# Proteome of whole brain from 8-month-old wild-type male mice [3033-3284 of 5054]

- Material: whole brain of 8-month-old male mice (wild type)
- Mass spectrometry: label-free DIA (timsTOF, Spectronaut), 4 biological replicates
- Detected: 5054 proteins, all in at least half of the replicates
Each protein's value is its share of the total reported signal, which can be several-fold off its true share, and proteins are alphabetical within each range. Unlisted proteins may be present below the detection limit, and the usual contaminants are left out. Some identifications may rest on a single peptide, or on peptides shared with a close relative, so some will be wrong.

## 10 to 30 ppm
{"Gene": "Abcg2", "Protein name": "Broad substrate specificity ATP-binding cassette transporter ABCG2"}
{"Gene": "Acox1", "Protein name": "Peroxisomal acyl-coenzyme A oxidase 1"}
{"Gene": "Acp2", "Protein name": "Lysosomal acid phosphatase"}
{"Gene": "Acp6", "Protein name": "Lysophosphatidic acid phosphatase type 6"}
{"Gene": "Agfg2", "Protein name": "Arf-GAP domain and FG repeat-containing protein 2"}
{"Gene": "Akap7", "Protein name": "A-kinase anchor protein 7 isoform alpha"}
{"Gene": "Amdhd2", "Protein name": "N-acetylglucosamine-6-phosphate deacetylase"}
{"Gene": "Amer2", "Protein name": "APC membrane recruitment protein 2"}
{"Gene": "Anapc4", "Protein name": "Anaphase-promoting complex subunit 4"}
{"Gene": "Ankrd13d", "Protein name": "Ankyrin repeat domain-containing protein 13D"}
{"Gene": "Anpep", "Protein name": "Aminopeptidase N"}
{"Gene": "Ap3b1", "Protein name": "AP-3 complex subunit beta-1"}
{"Gene": "Apbb1", "Protein name": "Amyloid beta precursor protein binding family B member 1"}
{"Gene": "Arih1", "Protein name": "E3 ubiquitin-protein ligase ARIH1"}
{"Gene": "Arl15", "Protein name": "ADP-ribosylation factor-like protein 15"}
{"Gene": "Arsa", "Protein name": "Arylsulfatase A"}
{"Gene": "Asphd2", "Protein name": "Aspartate beta-hydroxylase domain-containing protein 2"}
{"Gene": "Atg5", "Protein name": "Autophagy protein 5"}
{"Gene": "Bckdhb", "Protein name": "2-oxoisovalerate dehydrogenase subunit beta, mitochondrial"}
{"Gene": "Bcl2l1", "Protein name": "Bcl-2-like protein 1"}
{"Gene": "Bcl2l13", "Protein name": "Bcl-2-like protein 13"}
{"Gene": "Begain", "Protein name": "Brain-enriched guanylate kinase-associated protein"}
{"Gene": "Birc6", "Protein name": "Dual E2 ubiquitin-conjugating enzyme/E3 ubiquitin-protein ligase BIRC6"}
{"Gene": "Bnip1", "Protein name": "Vesicle transport protein SEC20"}
{"Gene": "Cacng3", "Protein name": "Voltage-dependent calcium channel gamma-3 subunit"}
{"Gene": "Carm1", "Protein name": "Histone-arginine methyltransferase CARM1"}
{"Gene": "Cbarp", "Protein name": "Voltage-dependent calcium channel beta subunit-associated regulatory protein"}
{"Gene": "Cbs", "Protein name": "Cystathionine beta-synthase"}
{"Gene": "Cbx5", "Protein name": "Chromobox protein homolog 5"}
{"Gene": "Ccdc93", "Protein name": "Coiled-coil domain-containing protein 93"}
{"Gene": "Celf1", "Protein name": "CUGBP Elav-like family member 1"}
{"Gene": "Chd5", "Protein name": "Chromodomain-helicase-DNA-binding protein 5"}
{"Gene": "Cherp", "Protein name": "Calcium homeostasis endoplasmic reticulum protein"}
{"Gene": "Chid1", "Protein name": "Chitinase domain-containing protein 1"}
{"Gene": "Chmp1a", "Protein name": "Charged multivesicular body protein 1a"}
{"Gene": "Chmp3", "Protein name": "Charged multivesicular body protein 3"}
{"Gene": "Clcn6", "Protein name": "H(+)/Cl(-) exchange transporter 6"}
{"Gene": "Cnnm1", "Protein name": "Metal transporter CNNM1"}
{"Gene": "Cnot9", "Protein name": "CCR4-NOT transcription complex subunit 9"}
{"Gene": "Commd10", "Protein name": "COMM domain-containing protein 10"}
{"Gene": "Commd2", "Protein name": "COMM domain-containing protein 2"}
{"Gene": "Cpne3", "Protein name": "Copine-3"}
{"Gene": "Cpne7", "Protein name": "Copine-7"}
{"Gene": "Cpne9", "Protein name": "Copine-9"}
{"Gene": "Cpped1", "Protein name": "Serine/threonine-protein phosphatase CPPED1"}
{"Gene": "Crbn", "Protein name": "Protein cereblon"}
{"Gene": "Creld1", "Protein name": "Protein disulfide isomerase Creld1"}
{"Gene": "Ctps1", "Protein name": "CTP synthase 1"}
{"Gene": "Cul4b", "Protein name": "Cullin-4B"}
{"Gene": "Cyth1", "Protein name": "Cytohesin-1"}
{"Gene": "Dcakd", "Protein name": "Dephospho-CoA kinase domain-containing protein"}
{"Gene": "Ddx23", "Protein name": "RNA helicase"}
{"Gene": "Ddx46", "Protein name": "Probable ATP-dependent RNA helicase DDX46"}
{"Gene": "Dennd10", "Protein name": "DENN domain-containing protein 10"}
{"Gene": "Dnajb11", "Protein name": "DnaJ homolog subfamily B member 11"}
{"Gene": "Dnajc8", "Protein name": "DnaJ homolog subfamily C member 8"}
{"Gene": "Dpm1", "Protein name": "Dolichol-phosphate mannosyltransferase subunit 1"}
{"Gene": "Dync2i2", "Protein name": "Cytoplasmic dynein 2 intermediate chain 2"}
{"Gene": "Efr3a", "Protein name": "Protein EFR3 homolog A"}
{"Gene": "Eif1ax", "Protein name": "Eukaryotic translation initiation factor 1A, X-chromosomal"}
{"Gene": "Eif2b3", "Protein name": "Eukaryotic translation initiation factor 2B, subunit 3"}
{"Gene": "Eif5b", "Protein name": "Eukaryotic translation initiation factor 5B"}
{"Gene": "Elmo1", "Protein name": "Engulfment and cell motility protein 1"}
{"Gene": "Elmod1", "Protein name": "ELMO domain-containing protein 1"}
{"Gene": "Emc3", "Protein name": "ER membrane protein complex subunit 3"}
{"Gene": "Emc7", "Protein name": "Endoplasmic reticulum membrane protein complex subunit 7"}
{"Gene": "Eps8l2", "Protein name": "Epidermal growth factor receptor kinase substrate 8-like protein 2"}
{"Gene": "Fads2", "Protein name": "Acyl-CoA 6-desaturase"}
{"Gene": "Fam131b", "Protein name": "Protein FAM131B"}
{"Gene": "Fam171a1", "Protein name": "Family with sequence similarity 171, member A1"}
{"Gene": "Fam177a1", "Protein name": "Protein FAM177A1"}
{"Gene": "Fbl", "Protein name": "rRNA 2'-O-methyltransferase fibrillarin"}
{"Gene": "Fbxo7", "Protein name": "F-box only protein 7"}
{"Gene": "Fkbp1b", "Protein name": "Peptidyl-prolyl cis-trans isomerase FKBP1B"}
{"Gene": "Frmd8", "Protein name": "FERM domain-containing protein 8"}
{"Gene": "Frrs1l", "Protein name": "DOMON domain-containing protein FRRS1L"}
{"Gene": "Gabrb3", "Protein name": "Gamma-aminobutyric acid receptor subunit beta-3"}
{"Gene": "Gba2", "Protein name": "Non-lysosomal glucosylceramidase"}
{"Gene": "Gcc2", "Protein name": "GRIP and coiled-coil domain-containing protein 2"}
{"Gene": "Gdpgp1", "Protein name": "GDP-D-glucose phosphorylase 1"}
{"Gene": "Gfer", "Protein name": "FAD-linked sulfhydryl oxidase ALR"}
{"Gene": "Gfus", "Protein name": "GDP-L-fucose synthase"}
{"Gene": "Gldc", "Protein name": "Glycine dehydrogenase (decarboxylating), mitochondrial"}
{"Gene": "Glyr1", "Protein name": "Glyoxylate reductase 1 homolog"}
{"Gene": "Gmppa", "Protein name": "Mannose-1-phosphate guanylyltransferase regulatory subunit alpha"}
{"Gene": "Golga7", "Protein name": "Golgin subfamily A member 7"}
{"Gene": "Gramd1b", "Protein name": "Protein Aster-B"}
{"Gene": "Grid2ip", "Protein name": "Delphilin"}
{"Gene": "Grsf1", "Protein name": "G-rich sequence factor 1"}
{"Gene": "Hdhd5", "Protein name": "Haloacid dehalogenase-like hydrolase domain-containing 5"}
{"Gene": "Hecw1", "Protein name": "E3 ubiquitin-protein ligase HECW1"}
{"Gene": "Herc1", "Protein name": "HECT and RLD domain-containing E3 ubiquitin protein ligase family member 1"}
{"Gene": "Hnmt", "Protein name": "Histamine N-methyltransferase"}
{"Gene": "Igbp1", "Protein name": "Immunoglobulin-binding protein 1"}
{"Gene": "Itm2c", "Protein name": "Integral membrane protein 2C"}
{"Gene": "Kcna2", "Protein name": "Potassium voltage-gated channel subfamily A member 2"}
{"Gene": "Kcnip4", "Protein name": "Kv channel-interacting protein 4"}
{"Gene": "Kcnj10", "Protein name": "ATP-sensitive inward rectifier potassium channel 10"}
{"Gene": "Lamp5", "Protein name": "Lysosome-associated membrane glycoprotein 5"}
{"Gene": "Lgi2", "Protein name": "Leucine-rich repeat LGI family member 2"}
{"Gene": "Lin7b", "Protein name": "Protein lin-7 homolog B"}
{"Gene": "Lmtk2", "Protein name": "Serine/threonine-protein kinase LMTK2"}
{"Gene": "Lpgat1", "Protein name": "Acyl-CoA:lysophosphatidylglycerol acyltransferase 1"}
{"Gene": "Lrrtm1", "Protein name": "Leucine-rich repeat transmembrane neuronal protein 1"}
{"Gene": "Luc7l3", "Protein name": "Luc7-like protein 3"}
{"Gene": "Lysmd1", "Protein name": "LysM and putative peptidoglycan-binding domain-containing protein 1"}
{"Gene": "Lzts1", "Protein name": "Leucine zipper putative tumor suppressor 1"}
{"Gene": "Magi3", "Protein name": "Membrane-associated guanylate kinase, WW and PDZ domain-containing protein 3"}
{"Gene": "Magoh/Magohb", "Protein name": "Protein mago nashi homolog"}
{"Gene": "Map3k5", "Protein name": "Mitogen-activated protein kinase kinase kinase 5"}
{"Gene": "Mast3", "Protein name": "Microtubule-associated serine/threonine-protein kinase 3"}
{"Gene": "Metap1", "Protein name": "Methionine aminopeptidase 1"}
{"Gene": "Micu1", "Protein name": "Calcium uptake protein 1, mitochondrial"}
{"Gene": "Mlc1", "Protein name": "Membrane protein MLC1"}
{"Gene": "Mlst8", "Protein name": "Target of rapamycin complex subunit LST8"}
{"Gene": "Mlycd", "Protein name": "Malonyl-CoA decarboxylase, mitochondrial"}
{"Gene": "Mrpl45", "Protein name": "Large ribosomal subunit protein mL45"}
{"Gene": "Mrpl58", "Protein name": "Large ribosomal subunit protein mL62"}
{"Gene": "Msi2", "Protein name": "RNA-binding protein Musashi homolog 2"}
{"Gene": "Mtap", "Protein name": "S-methyl-5'-thioadenosine phosphorylase"}
{"Gene": "Mtss1", "Protein name": "Protein MTSS 1"}
{"Gene": "Mtss2", "Protein name": "Protein MTSS 2"}
{"Gene": "Mvk", "Protein name": "Mevalonate kinase"}
{"Gene": "Naa25", "Protein name": "N-alpha-acetyltransferase 25, NatB auxiliary subunit"}
{"Gene": "Naga", "Protein name": "Alpha-N-acetylgalactosaminidase"}
{"Gene": "Ncoa5", "Protein name": "Nuclear receptor coactivator 5"}
{"Gene": "Ncoa7", "Protein name": "Nuclear receptor coactivator 7"}
{"Gene": "Ndufaf3", "Protein name": "NADH dehydrogenase [ubiquinone] 1 alpha subcomplex assembly factor 3"}
{"Gene": "Nherf2", "Protein name": "Na(+)/H(+) exchange regulatory cofactor NHE-RF2"}
{"Gene": "Nipsnap3b", "Protein name": "Protein NipSnap homolog 3B"}
{"Gene": "Nmt2", "Protein name": "Glycylpeptide N-tetradecanoyltransferase 2"}
{"Gene": "Nqo2", "Protein name": "Ribosyldihydronicotinamide dehydrogenase [quinone]"}
{"Gene": "Nsun2", "Protein name": "RNA cytosine C(5)-methyltransferase NSUN2"}
{"Gene": "Nwd2", "Protein name": "NACHT and WD repeat domain-containing protein 2"}
{"Gene": "Osbpl2", "Protein name": "Oxysterol-binding protein-related protein 2"}
{"Gene": "Otud6b", "Protein name": "Deubiquitinase OTUD6B"}
{"Gene": "Pak5", "Protein name": "Serine/threonine-protein kinase PAK 5"}
{"Gene": "Pals1", "Protein name": "Protein PALS1"}
{"Gene": "Pam16", "Protein name": "Mitochondrial import inner membrane translocase subunit TIM16"}
{"Gene": "Pcbp3", "Protein name": "Poly(rC)-binding protein 3"}
{"Gene": "Pdlim1", "Protein name": "PDZ and LIM domain protein 1"}
{"Gene": "Pds5b", "Protein name": "Sister chromatid cohesion protein PDS5 homolog B"}
{"Gene": "Pex5", "Protein name": "Peroxisomal targeting signal 1 receptor"}
{"Gene": "Pikfyve", "Protein name": "1-phosphatidylinositol 3-phosphate 5-kinase"}
{"Gene": "Pitpnb", "Protein name": "Phosphatidylinositol transfer protein beta isoform"}
{"Gene": "Pkia", "Protein name": "cAMP-dependent protein kinase inhibitor alpha"}
{"Gene": "Plekhd1", "Protein name": "Pleckstrin homology domain-containing family D member 1"}
{"Gene": "Plxnc1", "Protein name": "Plexin-C1"}
{"Gene": "Poglut1", "Protein name": "Protein O-glucosyltransferase 1"}
{"Gene": "Ppil1", "Protein name": "Peptidyl-prolyl cis-trans isomerase-like 1"}
{"Gene": "Ppp2r2c", "Protein name": "Serine/threonine-protein phosphatase 2A 55 kDa regulatory subunit B gamma isoform"}
{"Gene": "Ppp2r2d", "Protein name": "Serine/threonine-protein phosphatase 2A 55 kDa regulatory subunit B delta isoform"}
{"Gene": "Pptc7", "Protein name": "Protein phosphatase PTC7 homolog"}
{"Gene": "Prdx4", "Protein name": "Peroxiredoxin-4"}
{"Gene": "Prickle2", "Protein name": "Prickle-like protein 2"}
{"Gene": "Prkaa2", "Protein name": "5'-AMP-activated protein kinase catalytic subunit alpha-2"}
{"Gene": "Prkag1", "Protein name": "5'-AMP-activated protein kinase subunit gamma-1"}
{"Gene": "Prmt8", "Protein name": "Protein arginine N-methyltransferase 8"}
{"Gene": "Prpf6", "Protein name": "Pre-mRNA-processing factor 6"}
{"Gene": "Ptbp1", "Protein name": "Polypyrimidine tract-binding protein 1"}
{"Gene": "Ptcd3", "Protein name": "Small ribosomal subunit protein mS39"}
{"Gene": "Ptp4a2", "Protein name": "Protein tyrosine phosphatase type IVA 2"}
{"Gene": "Ptpre", "Protein name": "Receptor-type tyrosine-protein phosphatase epsilon"}
{"Gene": "Ptprg", "Protein name": "Receptor-type tyrosine-protein phosphatase gamma"}
{"Gene": "Ptprj", "Protein name": "Receptor-type tyrosine-protein phosphatase eta"}
{"Gene": "Ptrh2", "Protein name": "Peptidyl-tRNA hydrolase 2, mitochondrial"}
{"Gene": "Pts", "Protein name": "6-pyruvoyl tetrahydrobiopterin synthase"}
{"Gene": "Rab24", "Protein name": "Ras-related protein Rab-24"}
{"Gene": "Rab27a", "Protein name": "Ras-related protein Rab-27A"}
{"Gene": "Rab30", "Protein name": "Ras-related protein Rab-30"}
{"Gene": "Rab8b", "Protein name": "Ras-related protein Rab-8B"}
{"Gene": "Rabep2", "Protein name": "Rab GTPase-binding effector protein 2"}
{"Gene": "Raly", "Protein name": "RNA-binding protein Raly"}
{"Gene": "Rap1b", "Protein name": "Ras-related protein Rap-1b"}
{"Gene": "Rbm25", "Protein name": "RNA-binding protein 25"}
{"Gene": "Rbm8a", "Protein name": "RNA-binding protein 8A"}
{"Gene": "Rbx1", "Protein name": "E3 ubiquitin-protein ligase RBX1"}
{"Gene": "Reep2", "Protein name": "Receptor expression-enhancing protein 2"}
{"Gene": "Rgs10", "Protein name": "Regulator of G-protein signaling 10"}
{"Gene": "Rilpl1", "Protein name": "RILP-like protein 1"}
{"Gene": "Rimoc1", "Protein name": "RAB7A-interacting MON1-CCZ1 complex subunit 1"}
{"Gene": "Rims3", "Protein name": "Regulating synaptic membrane exocytosis protein 3"}
{"Gene": "Rnf123", "Protein name": "E3 ubiquitin-protein ligase RNF123"}
{"Gene": "Rprd1a", "Protein name": "Regulation of nuclear pre-mRNA domain-containing protein 1A"}
{"Gene": "Rufy1", "Protein name": "RUN and FYVE domain-containing protein 1"}
{"Gene": "S100a10", "Protein name": "Protein S100-A10"}
{"Gene": "Samhd1", "Protein name": "Deoxynucleoside triphosphate triphosphohydrolase SAMHD1"}
{"Gene": "Sars2", "Protein name": "Serine--tRNA ligase, mitochondrial"}
{"Gene": "Scn1b", "Protein name": "Sodium channel regulatory subunit beta-1"}
{"Gene": "Scrib", "Protein name": "Protein scribble homolog"}
{"Gene": "Sec23b", "Protein name": "Protein transport protein Sec23B"}
{"Gene": "Selenoo", "Protein name": "Protein adenylyltransferase SelO, mitochondrial"}
{"Gene": "Sepsecs", "Protein name": "O-phosphoseryl-tRNA(Sec) selenium transferase"}
{"Gene": "Serpinb9", "Protein name": "Leukocyte elastase inhibitor"}
{"Gene": "Slc25a10", "Protein name": "Mitochondrial dicarboxylate carrier"}
{"Gene": "Slc4a3", "Protein name": "Anion exchange protein 3"}
{"Gene": "Slc4a7", "Protein name": "Anion exchange protein"}
{"Gene": "Slc7a5", "Protein name": "Large neutral amino acids transporter small subunit 1"}
{"Gene": "Smarca5", "Protein name": "SWI/SNF-related matrix-associated actin-dependent regulator of chromatin subfamily A member 5"}
{"Gene": "Snrpb/Snrpn", "Protein name": "Small nuclear ribonucleoprotein-associated protein B"}
{"Gene": "Snw1", "Protein name": "SNW domain-containing protein 1"}
{"Gene": "Snx15", "Protein name": "Sorting nexin-15"}
{"Gene": "Snx16", "Protein name": "Sorting nexin-16"}
{"Gene": "Son", "Protein name": "Protein SON"}
{"Gene": "Sorl1", "Protein name": "Sortilin-related receptor"}
{"Gene": "Spata2l", "Protein name": "Spermatogenesis-associated protein 2-like protein"}
{"Gene": "Spock2", "Protein name": "Testican-2"}
{"Gene": "Spon1", "Protein name": "Spondin-1"}
{"Gene": "Srp54", "Protein name": "Signal recognition particle subunit SRP54"}
{"Gene": "Srsf6", "Protein name": "Serine/arginine-rich splicing factor 6"}
{"Gene": "Ssr4", "Protein name": "Translocon-associated protein subunit delta"}
{"Gene": "Stat1", "Protein name": "Signal transducer and activator of transcription 1"}
{"Gene": "Strip2", "Protein name": "Striatin-interacting proteins 2"}
{"Gene": "Stt3a", "Protein name": "Dolichyl-diphosphooligosaccharide--protein glycosyltransferase subunit STT3A"}
{"Gene": "Stx8", "Protein name": "Syntaxin-8"}
{"Gene": "Svip", "Protein name": "Small VCP/p97-interacting protein"}
{"Gene": "Synm", "Protein name": "Synemin"}
{"Gene": "Taok1", "Protein name": "Serine/threonine-protein kinase TAO1"}
{"Gene": "Tbc1d22b", "Protein name": "TBC1 domain family, member 22B"}
{"Gene": "Tbcel", "Protein name": "Tubulin-specific chaperone cofactor E-like protein"}
{"Gene": "Tiam2", "Protein name": "Rho guanine nucleotide exchange factor TIAM2"}
{"Gene": "Tigar", "Protein name": "Fructose-2,6-bisphosphatase TIGAR"}
{"Gene": "Timm10b", "Protein name": "Mitochondrial import inner membrane translocase subunit Tim10 B"}
{"Gene": "Tm9sf4", "Protein name": "Transmembrane 9 superfamily member 4"}
{"Gene": "Tmco1", "Protein name": "Calcium load-activated calcium channel"}
{"Gene": "Tmem132b", "Protein name": "Transmembrane protein 132B"}
{"Gene": "Tmem160", "Protein name": "Transmembrane protein 160"}
{"Gene": "Tmem43", "Protein name": "Transmembrane protein 43"}
{"Gene": "Tomm20", "Protein name": "Mitochondrial import receptor subunit TOM20 homolog"}
{"Gene": "Tomm40l", "Protein name": "Mitochondrial import receptor subunit TOM40B"}
{"Gene": "Tomm5", "Protein name": "Mitochondrial import receptor subunit TOM5 homolog"}
{"Gene": "Tor1aip1", "Protein name": "Torsin-1A-interacting protein 1"}
{"Gene": "Tph2", "Protein name": "Tryptophan 5-hydroxylase 2"}
{"Gene": "Tpp1", "Protein name": "Tripeptidyl-peptidase 1"}
{"Gene": "Trappc1", "Protein name": "Trafficking protein particle complex subunit 1"}
{"Gene": "Trappc2l", "Protein name": "Trafficking protein particle complex subunit 2-like protein"}
{"Gene": "Ttl", "Protein name": "Tubulin--tyrosine ligase"}
{"Gene": "Tubgcp2", "Protein name": "Gamma-tubulin complex component 2"}
{"Gene": "Tubgcp3", "Protein name": "Gamma-tubulin complex component 3"}
{"Gene": "Txn2", "Protein name": "Thioredoxin, mitochondrial"}
{"Gene": "Txndc12", "Protein name": "Thioredoxin domain-containing protein 12"}
{"Gene": "Ube4b", "Protein name": "Ubiquitin conjugation factor E4 B"}
{"Gene": "Ublcp1", "Protein name": "Ubiquitin-like domain-containing CTD phosphatase 1"}
{"Gene": "Uckl1", "Protein name": "Uridine-cytidine kinase-like 1"}
{"Gene": "Ufl1", "Protein name": "E3 UFM1-protein ligase 1"}
{"Gene": "Vps36", "Protein name": "Vacuolar protein-sorting-associated protein 36"}
{"Gene": "Vps8", "Protein name": "Vacuolar protein sorting-associated protein 8 homolog"}
{"Gene": "Vti1a", "Protein name": "Vesicle transport through interaction with t-SNAREs homolog 1A"}
{"Gene": "Wdr11", "Protein name": "WD repeat-containing protein 11"}
{"Gene": "Wdr91", "Protein name": "WD repeat-containing protein 91"}
{"Gene": "Xrn2", "Protein name": "5'-3' exoribonuclease 2"}
{"Gene": "Ylpm1", "Protein name": "YLP motif-containing protein 1"}